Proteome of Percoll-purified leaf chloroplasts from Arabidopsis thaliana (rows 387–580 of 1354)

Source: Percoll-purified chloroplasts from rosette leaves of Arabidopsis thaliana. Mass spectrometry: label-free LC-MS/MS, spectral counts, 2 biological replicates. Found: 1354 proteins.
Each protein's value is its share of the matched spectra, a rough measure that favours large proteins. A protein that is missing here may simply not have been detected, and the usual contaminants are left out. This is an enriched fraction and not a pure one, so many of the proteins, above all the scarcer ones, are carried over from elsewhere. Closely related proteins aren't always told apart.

2-methyl-6-phytyl-1,4-hydroquinone methyltransferase, chloroplastic (VTE3) [Q9LY74]: 680 ppm, annotated in: plastid and chloroplast; Phospholipid hydroperoxide glutathione peroxidase 1, chloroplastic (GPX1) [P52032]: 680 ppm, annotated in: plastid and chloroplast; Bifunctional monothiol glutaredoxin-S16, chloroplastic (GRXS16) [Q8H7F6]: 680 ppm, annotated in: plastid and chloroplast; HBP5 (AXX17_At5g20100) [A0A178UKX2]: 680 ppm; Glutamate--glyoxylate aminotransferase 1 (GGAT1) [Q9LR30]: 680 ppm, annotated in: peroxisome; AB hydrolase-1 domain-containing protein (AN1_LOCUS4362) [A0A654EMW3]: 680 ppm; (thale cress) hypothetical protein (AT9943_LOCUS15162) [A0A7G2EYL9]: 680 ppm; Phosphoglycerate kinase 2, chloroplastic (At1g56190) [P50318]: 670 ppm, annotated in: plastid and chloroplast; SufE-like protein 1, chloroplastic/mitochondrial (SUFE1) [Q84W65]: 670 ppm, annotated in: plastid and chloroplast; Peptidyl-prolyl cis-trans isomerase CYP26-2, chloroplastic (CYP26-2) [F4HTT6]: 670 ppm, annotated in: plastid and chloroplast; (thale cress) hypothetical protein (AT9943_LOCUS9770) [A0A7G2EEM9]: 670 ppm.
Probable fructokinase-6, chloroplastic (At1g66430) [Q9C524]: 670 ppm, annotated in: plastid and chloroplast; PsbP-like protein 1, chloroplastic (PPL1) [P82538]: 660 ppm, annotated in: plastid and chloroplast; Large ribosomal subunit protein uL24c (RPL24) [P92959]: 660 ppm, annotated in: plastid and chloroplast; Starch synthase 1, chloroplastic/amyloplastic (SS1) [Q9FNF2]: 660 ppm, annotated in: plastid and chloroplast; PTAC17 (AXX17_At1g75330) [A0A178W622]: 660 ppm; NAD(P)H-quinone oxidoreductase subunit J, chloroplastic (ndhJ) [P56754]: 660 ppm, annotated in: plastid and chloroplast; NADPH-dependent thioredoxin reductase 3 (NTRC) [O22229]: 650 ppm, annotated in: plastid and chloroplast; ABC transporter B family member 28 (ABCB28) [Q8LPQ6]: 650 ppm, annotated in: membrane; MGS-like domain-containing protein (AXX17_At2g31620) [A0A178VXL4]: 650 ppm; Protein RETICULATA-RELATED 4, chloroplastic (RER4) [Q94CJ5]: 650 ppm, annotated in: plastid and chloroplast; 6-phosphogluconate dehydrogenase, decarboxylating 1, chloroplastic (PGD1) [Q9SH69]: 650 ppm, annotated in: plastid and chloroplast.
Photosystem I assembly factor PSA3, chloroplastic (PSA3) [Q9M3C6]: 640 ppm, annotated in: plastid and chloroplast; 3-phosphoshikimate 1-carboxyvinyltransferase, chloroplastic (At2g45300) [P05466]: 640 ppm, annotated in: plastid and chloroplast; Allene oxide cyclase 1, chloroplastic (AOC1) [Q9LS03]: 640 ppm, annotated in: plastid and chloroplast; (thale cress) hypothetical protein (At5g48790) [A0A178UIU7]: 640 ppm; Leucine-rich repeat (LRR) family protein (At1g33590) [A0A1P8AWX3]: 640 ppm; Protease Do-like 2, chloroplastic (DEGP2) [O82261]: 630 ppm, annotated in: plastid and chloroplast; F9L1.8 protein (FNRL) [Q9XI55]: 630 ppm; ACT domain-containing protein ACR12 (ACR12) [Q9LZ23]: 630 ppm, annotated in: plastid and chloroplast; ATP-dependent Clp protease ATP-binding subunit CLPT1, chloroplastic (CLPT1) [Q93WL3]: 630 ppm, annotated in: plastid and chloroplast; Large ribosomal subunit protein uL18c (RPL18) [Q9SX68]: 630 ppm, annotated in: plastid and chloroplast; Protein TIC 55, chloroplastic (TIC55) [Q9SK50]: 630 ppm, annotated in: plastid and chloroplast.
Actin-7 (ACT7) [P53492]: 630 ppm, annotated in: cytoplasm and cytoskeleton; Signal recognition particle 43 kDa protein, chloroplastic (CAO) [O22265]: 630 ppm, annotated in: plastid and chloroplast; Amidophosphoribosyltransferase 2, chloroplastic (ASE2) [Q9STG9]: 630 ppm, annotated in: plastid and chloroplast; Protein CURVATURE THYLAKOID 1B, chloroplastic (CURT1B) [Q8LCA1]: 620 ppm, annotated in: plastid and chloroplast; Tetratricopeptide repeat (TPR)-like superfamily protein (At1g78915) [F4IBX5]: 620 ppm; Jacalin-related lectin 35 (JAL35) [O04309]: 620 ppm; Peptidyl-prolyl cis-trans isomerase FKBP20-2, chloroplastic (FKBP20-2) [Q0WRJ7]: 620 ppm, annotated in: plastid and chloroplast; Protein FATTY ACID EXPORT 3, chloroplastic (FAX3) [Q9ZVH7]: 620 ppm, annotated in: plastid and chloroplast; Phenylalanine--tRNA ligase, chloroplastic/mitochondrial (At3g58140) [Q94K73]: 620 ppm, annotated in: plastid and chloroplast; Ribulose-5-phosphate-3-epimerase, chloroplastic (RPE) [Q9SAU2]: 620 ppm, annotated in: plastid and chloroplast; Chaperonin 60 subunit beta 2, chloroplastic (CPN60B2) [Q9LJE4]: 620 ppm, annotated in: plastid and chloroplast.
Large ribosomal subunit protein uL29c (RPL29) [Q9FJP3]: 620 ppm, annotated in: plastid and chloroplast; Protein LPA3 (LPA3) [Q8H0W0]: 620 ppm, annotated in: plastid and chloroplast; Formate dehydrogenase, chloroplastic/mitochondrial (FDH1) [Q9S7E4]: 620 ppm, annotated in: mitochondrion and plastid; AT3g28220/T19D11_3 (At3g28220) [Q9LHA6]: 620 ppm; Triose phosphate/phosphate translocator TPT, chloroplastic (TPT) [Q9ZSR7]: 610 ppm, annotated in: plastid and chloroplast; Protein YCF54, chloroplastic (YCF54) [Q9LVM3]: 610 ppm, annotated in: plastid and chloroplast; Carbamoyl phosphate synthase small chain, chloroplastic (CARA) [Q9LVW7]: 610 ppm, annotated in: plastid and chloroplast; Small ribosomal subunit protein uS2c (rps2) [P56797]: 610 ppm, annotated in: plastid and chloroplast; Protein COFACTOR ASSEMBLY OF COMPLEX C SUBUNIT B CCB1, chloroplastic (CCB1) [Q9LSE4]: 610 ppm, annotated in: plastid and chloroplast; Lectin-like protein (LLP) [Q9LZF5]: 610 ppm, annotated in: secreted and extracellular space; Thylakoid lumenal 19 kDa protein, chloroplastic (At3g63540) [P82658]: 610 ppm, annotated in: plastid and chloroplast.
argininosuccinate lyase (AT9943_LOCUS18841) [A0A7G2F6K8]: 600 ppm; ATP phosphoribosyltransferase 2, chloroplastic (HISN1B) [Q8GSJ1]: 600 ppm, annotated in: plastid and chloroplast; Protein phosphatase 2C 57 (PPH1) [P49599]: 600 ppm, annotated in: membrane and plastid; Isoamylase 3, chloroplastic (ISA3) [Q9M0S5]: 590 ppm, annotated in: plastid and chloroplast; Peptidyl-prolyl cis-trans isomerase FKBP17-2, chloroplastic (FKBP17-2) [Q9LDY5]: 590 ppm, annotated in: plastid and chloroplast; Glycine dehydrogenase (decarboxylating) 1, mitochondrial (GLDP1) [Q94B78]: 590 ppm, annotated in: mitochondrion; Rho-N domain-containing protein 1, chloroplastic (RHON1) [Q94K75]: 590 ppm, annotated in: plastid and chloroplast; Protease Do-like 8, chloroplastic (DEGP8) [Q9LU10]: 590 ppm, annotated in: plastid and chloroplast; Photosystem I reaction center subunit V, chloroplastic (PSAG) [Q9S7N7]: 580 ppm, annotated in: plastid and chloroplast; ATP-dependent 6-phosphofructokinase 5, chloroplastic (PFK5) [Q8VYN6]: 580 ppm, annotated in: plastid and chloroplast; Annexin D1 (ANN1) [Q9SYT0]: 580 ppm, annotated in: cytoplasm and cytosol.
Magnesium transporter MRS2-11, chloroplastic (MRS2-11) [Q058N4]: 580 ppm, annotated in: plastid and chloroplast; transaldolase (At1g12230) [F4IC59]: 580 ppm; Fructokinase-like 2, chloroplastic (FLN2) [F4I0K2]: 580 ppm, annotated in: plastid and chloroplast; Large ribosomal subunit protein bL21c (RPL21) [P51412]: 580 ppm, annotated in: plastid and chloroplast; Bifunctional 3-dehydroquinate dehydratase/shikimate dehydrogenase, chloroplastic (EMB3004) [Q9SQT8]: 580 ppm, annotated in: plastid and chloroplast; NAD(P)H-quinone oxidoreductase subunit K, chloroplastic (ndhK) [P56756]: 580 ppm, annotated in: plastid and chloroplast; Cytochrome P450 97B3, chloroplastic (CYP97B3) [O23365]: 580 ppm, annotated in: plastid and chloroplast; Myrosinase-binding protein 1 (MBP1) [Q9SAV0]: 580 ppm; 3-isopropylmalate dehydratase small subunit 1 (SSU1) [Q9ZW85]: 570 ppm, annotated in: plastid and chloroplast; At5g45170 (At5g45170) [Q6NMA9]: 570 ppm; 29 kDa ribonucleoprotein, chloroplastic (CP29A) [Q43349]: 570 ppm, annotated in: plastid and chloroplast.
ATP-dependent Clp protease proteolytic subunit-related protein 3, chloroplastic (CLPR3) [Q8L770]: 570 ppm, annotated in: plastid and chloroplast; Acetolactate synthase small subunit 1, chloroplastic (AHASS1) [Q93YZ7]: 570 ppm, annotated in: plastid and chloroplast; Uncharacterized aarF domain-containing protein kinase At1g71810, chloroplastic (At1g71810) [Q94BU1]: 570 ppm, annotated in: plastid and chloroplast; ACT domain-containing protein ACR11 (ACR11) [Q9FZ47]: 570 ppm, annotated in: plastid and chloroplast; Glutamate--tRNA ligase, chloroplastic/mitochondrial (OVA3) [Q9FEA2]: 570 ppm, annotated in: plastid and chloroplast; Large ribosomal subunit protein uL10c (RPL10) [Q9FY50]: 570 ppm, annotated in: plastid and chloroplast; Uncharacterized oxidoreductase At1g06690, chloroplastic (At1g06690) [Q94A68]: 570 ppm, annotated in: plastid and chloroplast; 4-alpha-glucanotransferase DPE1, chloroplastic/amyloplastic (DPE1) [Q9LV91]: 560 ppm, annotated in: plastid and chloroplast; AT3g23700/MYM9_3 (SRRP1) [Q9LK47]: 560 ppm; Uncharacterized protein At4g13200, chloroplastic (At4g13200) [Q8LDV3]: 560 ppm, annotated in: plastid and chloroplast; Plasma membrane fusion protein (At5g42765) [F4K329]: 560 ppm.
Carotene epsilon-monooxygenase, chloroplastic (CYP97C1) [Q6TBX7]: 550 ppm, annotated in: plastid and chloroplast; Uncharacterized aarF domain-containing protein kinase At5g05200, chloroplastic (At5g05200) [Q9ASX5]: 550 ppm, annotated in: plastid and chloroplast; At3g63160 (OEP6) [Q9M1X3]: 550 ppm; Protoporphyrinogen oxidase 2, chloroplastic/mitochondrial (PPOX2) [Q8S9J1]: 550 ppm, annotated in: plastid and chloroplast; Uncharacterized protein (AXX17_At1g22560) [A0A178W2X9]: 550 ppm; Sec-independent protein translocase protein TATB, chloroplastic (TATB) [Q9XH75]: 550 ppm, annotated in: plastid and chloroplast; Isoleucine--tRNA ligase, chloroplastic/mitochondrial (OVA2) [Q8RXK8]: 550 ppm, annotated in: plastid and chloroplast; ATP-dependent Clp protease proteolytic subunit-related protein 1, chloroplastic (CLPR1) [Q9XJ35]: 540 ppm, annotated in: plastid and chloroplast; L-ascorbate peroxidase S, chloroplastic/mitochondrial (APXS) [Q42592]: 540 ppm, annotated in: mitochondrion and plastid; Adenine phosphoribosyltransferase 1, chloroplastic (APT1) [P31166]: 540 ppm, annotated in: plastid and chloroplast; Rhodanese-like domain-containing protein 10 (STR10) [Q9SR92]: 540 ppm, annotated in: membrane.
Glycine cleavage system H protein 3, mitochondrial (GDH3) [Q9LQL0]: 540 ppm, annotated in: mitochondrion; Uncharacterized protein At1g32220, chloroplastic (At1g32220) [Q9FVR6]: 540 ppm, annotated in: plastid and chloroplast; Protein CONSERVED ONLY IN THE GREEN LINEAGE 160, chloroplastic (CGL160) [O82279]: 540 ppm, annotated in: plastid and chloroplast; 3'(2'),5'-bisphosphate nucleotidase 1 (SAL1) [Q42546]: 540 ppm; Large ribosomal subunit protein bL17c (RPL17) [Q9M385]: 540 ppm, annotated in: plastid and chloroplast; Biotin carboxyl carrier protein of acetyl-CoA carboxylase 1, chloroplastic (BCCP1) [Q42533]: 540 ppm, annotated in: plastid and chloroplast; D-3-phosphoglycerate dehydrogenase 3, chloroplastic (PGDH3) [Q9LT69]: 540 ppm, annotated in: plastid and chloroplast; Protein HHL1, chloroplastic (HHL1) [Q8LDL0]: 530 ppm, annotated in: plastid and chloroplast; Diaminopimelate decarboxylase 2, chloroplastic (LYSA2) [Q94A94]: 530 ppm, annotated in: plastid and chloroplast; Arginine--tRNA ligase, chloroplastic/mitochondrial (EMB1027) [O23247]: 530 ppm, annotated in: plastid and chloroplast; Glutathione S-transferase F9 (GSTF9) [O80852]: 530 ppm, annotated in: cytoplasm and cytosol.
Dimethylallyl, adenosine tRNA methylthiotransferase (At1g62780) [Q8VY70]: 530 ppm; Obg-like ATPase 1 (ENGD-2) [F4I3J0]: 530 ppm; Acetylornithine aminotransferase, chloroplastic/mitochondrial (WIN1) [Q9M8M7]: 530 ppm, annotated in: plastid and chloroplast; Long chain acyl-CoA synthetase 9, chloroplastic (LACS9) [Q9CAP8]: 530 ppm, annotated in: plastid and chloroplast; F19P19.12 protein (F19P19.12) [P93818]: 530 ppm; Uncharacterized protein At4g09040 (At4g09040) [Q681I7]: 530 ppm; Glycerol-3-phosphate acyltransferase, chloroplastic (ATS1) [Q43307]: 530 ppm, annotated in: plastid and chloroplast; (thale cress) hypothetical protein (AT9943_LOCUS1391) [A0A7G2DTK3]: 520 ppm; Glutamyl-tRNA(Gln) amidotransferase subunit B, chloroplastic/mitochondrial (GATB) [Q9FV81]: 520 ppm, annotated in: mitochondrion and plastid; Glycine--tRNA ligase, chloroplastic/mitochondrial 2 (EDD1) [Q8L785]: 520 ppm, annotated in: plastid and chloroplast; Histone H2B.6 (H2B) [O23629]: 520 ppm, annotated in: nucleus and chromosome.
Preprotein translocase subunit SECE1 (SECE1) [O23342]: 520 ppm, annotated in: plastid and chloroplast; (thale cress) hypothetical protein (AT9943_LOCUS11343) [A0A7G2EMF1]: 520 ppm; Tetratricopeptide repeat domain-containing protein PYG7, chloroplastic (PYG7) [B9DHG0]: 520 ppm, annotated in: plastid and chloroplast; Malate dehydrogenase 2, peroxisomal (PMDH2) [Q9ZP05]: 520 ppm, annotated in: peroxisome; NAD(P)H-quinone oxidoreductase subunit I, chloroplastic (ndhI) [P56755]: 510 ppm, annotated in: plastid and chloroplast; Cytochrome b6 (petB) [P56773]: 510 ppm, annotated in: plastid and chloroplast; Small ribosomal subunit protein uS17c (RPS17) [P16180]: 510 ppm, annotated in: plastid and chloroplast; Large ribosomal subunit protein uL3z (ARP1) [P17094]: 510 ppm, annotated in: cytoplasm; 5-methyltetrahydropteroyltriglutamate--homocysteine methyltransferase 1 (MS1) [O50008]: 510 ppm, annotated in: cytoplasm and cytosol; Protein RETICULATA-RELATED 6, chloroplastic (RER6) [Q8RWG3]: 510 ppm, annotated in: plastid and chloroplast; Probable plastid-lipid-associated protein 13, chloroplastic (PAP13) [Q8S9M1]: 510 ppm, annotated in: plastid and chloroplast.
PsbP domain-containing protein 3, chloroplastic (PPD3) [Q9S720]: 510 ppm, annotated in: plastid and chloroplast; Chloroplast processing peptidase (PLSP1) [Q8H0W1]: 510 ppm, annotated in: plastid and chloroplast; Thioredoxin M2, chloroplastic (TRXM2) [Q9SEU8]: 510 ppm, annotated in: plastid and chloroplast; Protein TIC 100 (TIC100) [Q8LPR8]: 510 ppm, annotated in: plastid and chloroplast; Homoserine kinase (HSK) [Q8L7R2]: 510 ppm, annotated in: plastid and chloroplast; Protein FATTY ACID EXPORT 2, chloroplastic (FAX2) [Q94A32]: 510 ppm, annotated in: plastid and chloroplast; Photosynthetic NDH subunit of lumenal location 3, chloroplastic (PNSL3) [Q9SGH4]: 510 ppm, annotated in: plastid and chloroplast; Ribosomal RNA small subunit methyltransferase G (At2g45990) [A0A178W200]: 510 ppm; Stress-response A/B barrel domain-containing protein UP3 (UP3) [Q9SIP1]: 510 ppm, annotated in: peroxisome; Ferritin-4, chloroplastic (FER4) [Q9S756]: 510 ppm, annotated in: plastid and chloroplast; Thioredoxin M4, chloroplastic (At3g15360) [Q9SEU6]: 510 ppm, annotated in: plastid and chloroplast.
Ent-kaurene oxidase, chloroplastic (KO) [Q93ZB2]: 500 ppm, annotated in: plastid and chloroplast; LL-diaminopimelate aminotransferase, chloroplastic (DAP) [Q93ZN9]: 500 ppm, annotated in: plastid and chloroplast; 3-oxoacyl-[acyl-carrier-protein] synthase I, chloroplastic (KAS1) [P52410]: 500 ppm, annotated in: plastid and chloroplast; Riboflavin synthase (AT9943_LOCUS7240) [A0A7G2E9R5]: 500 ppm; Protein ABCI7, chloroplastic (ABCI7) [Q9LQK7]: 500 ppm, annotated in: plastid and chloroplast; Serine--glyoxylate aminotransferase (AGT1) [Q56YA5]: 500 ppm, annotated in: peroxisome; Diaminopimelate epimerase, chloroplastic (DAPF) [Q9LFG2]: 500 ppm, annotated in: plastid and chloroplast; Phytyl ester synthase 2, chloroplastic (PES2) [Q9LW26]: 500 ppm, annotated in: plastid and chloroplast; Probable starch synthase 4, chloroplastic/amyloplastic (SS4) [Q0WVX5]: 490 ppm, annotated in: plastid and chloroplast; RNA-binding protein CP29B, chloroplastic (CP29B) [Q9ZUU4]: 490 ppm, annotated in: plastid and chloroplast; Sec-independent protein translocase protein TATA, chloroplastic (TATA) [Q9LKU2]: 490 ppm, annotated in: plastid and chloroplast.
Probable inactive ATP-dependent zinc metalloprotease FTSHI 4, chloroplastic (FTSHI4) [F4KF14]: 490 ppm, annotated in: plastid and chloroplast; Uncharacterized protein (At2g21385) [A0A654EUS8]: 490 ppm; Translation initiation factor IF3-2, chloroplastic (IF3-2) [O82234]: 490 ppm, annotated in: plastid and chloroplast; Photosystem I reaction center subunit psaK, chloroplastic (PSAK) [Q9SUI5]: 490 ppm, annotated in: plastid and chloroplast; Probable inactive ATP-dependent zinc metalloprotease FTSHI 1, chloroplastic (FTSHI1) [O22993]: 490 ppm, annotated in: plastid and chloroplast; Nucleoid-associated protein At2g24020, chloroplastic (STIC2) [O82230]: 490 ppm, annotated in: plastid and chloroplast; Ferredoxin-dependent glutamate synthase 2, chloroplastic (GLU2) [Q9T0P4]: 480 ppm, annotated in: plastid and chloroplast; 8-amino-7-oxononanoate synthase (MZB10.8) [Q9SS82]: 480 ppm; F13K23.5 protein (F13K23.5) [Q9LPW9]: 480 ppm; Fructose-bisphosphate aldolase 3, chloroplastic (FBA3) [Q9ZU52]: 480 ppm, annotated in: plastid and chloroplast; Mitochondrial outer membrane protein porin 3 (VDAC3) [Q9SMX3]: 480 ppm, annotated in: cell membrane and mitochondrion.
Translocase of chloroplast 34, chloroplastic (TOC34) [Q38906]: 480 ppm, annotated in: plastid and chloroplast; Sulfoquinovosyl transferase SQD2 (SQD2) [Q8S4F6]: 480 ppm, annotated in: plastid and chloroplast; FAD/NAD(P)-binding oxidoreductase family protein (CTF2A) [Q9ZQN9]: 480 ppm; Carboxyl-terminal-processing peptidase 1, chloroplastic (CTPA1) [F4KHG6]: 480 ppm, annotated in: plastid and chloroplast; NAD(P)H-quinone oxidoreductase subunit N, chloroplastic (ndhN) [Q9LVM2]: 480 ppm, annotated in: plastid and chloroplast; T6K12.12 protein (T6K12.12) [Q9M8Y2]: 480 ppm; Peptidyl-prolyl cis-trans isomerase CYP28, chloroplastic (CYP28) [O65220]: 470 ppm, annotated in: plastid and chloroplast; Small ribosomal subunit protein uS9c (RPS9) [Q9XJ27]: 470 ppm, annotated in: plastid and chloroplast; Rubredoxin-like domain-containing protein (AN1_LOCUS25345) [A0A5S9YCU8]: 470 ppm; Protein disulfide isomerase pTAC5, chloroplastic (PTAC5) [A1A6M1]: 470 ppm, annotated in: plastid and chloroplast; Glutathione S-transferase U19 (GSTU19) [Q9ZRW8]: 470 ppm, annotated in: cytoplasm and cytosol.
Nitrogen regulatory protein P-II homolog (GLB1) [Q9ZST4]: 470 ppm, annotated in: plastid and chloroplast; Thioredoxin M1, chloroplastic (At1g03680) [O48737]: 470 ppm, annotated in: plastid and chloroplast; Putative elongation factor TypA-like SVR3, chloroplastic (SVR3) [F4K410]: 470 ppm, annotated in: plastid and chloroplast; Glycerate dehydrogenase HPR, peroxisomal (HPR) [Q9C9W5]: 470 ppm, annotated in: peroxisome; Glutathione S-transferase DHAR1, mitochondrial (DHAR1) [Q9FWR4]: 470 ppm, annotated in: mitochondrion and cytoplasm; Small ribosomal subunit protein uS15c (rps15) [P56805]: 470 ppm, annotated in: plastid and chloroplast; Prolycopene isomerase, chloroplastic (CRTISO) [Q9M9Y8]: 470 ppm, annotated in: plastid and chloroplast; Protein PLASTID TRANSCRIPTIONALLY ACTIVE 12, chloroplastic (PTAC12) [F4IHY7]: 470 ppm, annotated in: plastid and chloroplast; Carboxyl-terminal-processing peptidase 2, chloroplastic (CTPA2) [O23614]: 470 ppm, annotated in: plastid and chloroplast; Protein ACCUMULATION AND REPLICATION OF CHLOROPLASTS 6, chloroplastic (ARC6) [Q9FIG9]: 470 ppm, annotated in: plastid and chloroplast; ATP-dependent Clp protease proteolytic subunit 6, chloroplastic (CLPP6) [Q9SAA2]: 470 ppm, annotated in: plastid and chloroplast.
Glutathione S-transferase F8, chloroplastic (GSTF8) [Q96266]: 470 ppm, annotated in: plastid and chloroplast; Leucine-rich repeat (LRR) family protein (C24_LOCUS3973) [A0A5S9WNJ1]: 460 ppm; Selenoprotein O (AXX17_At5g12450) [A0A178U9F5]: 460 ppm; Adenylate kinase 2, chloroplastic (At5g47840) [Q9FIJ7]: 460 ppm, annotated in: plastid and chloroplast; Anthranilate phosphoribosyltransferase, chloroplastic (PAT1) [Q02166]: 460 ppm, annotated in: plastid and chloroplast; Protein TIC 22, chloroplastic (TIC22) [Q9SZB2]: 460 ppm, annotated in: plastid and chloroplast; Small ribosomal subunit protein bS16cy (RPS16-1) [O65686]: 460 ppm, annotated in: plastid and chloroplast.